Title: ATP-dependent Clp protease ATP-binding subunit ClpX (clpX), Bordetella pertussis

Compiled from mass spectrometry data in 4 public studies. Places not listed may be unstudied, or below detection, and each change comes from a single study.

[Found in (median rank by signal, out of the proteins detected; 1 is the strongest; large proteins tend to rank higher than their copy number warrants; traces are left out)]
  cultured cells — #340 of 1500 (4 studies, 190 to 660)

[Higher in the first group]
  iron-depleted vs iron-replete medium, wild type — Bordetella pertussis Tohama I cultured in Steiner-Scholte medium — 1.8-fold (n=4)
  iron-depleted vs iron-replete medium, hfq mutant — Bordetella pertussis Tohama I cultured in Steiner-Scholte medium — 1.7-fold (n=4)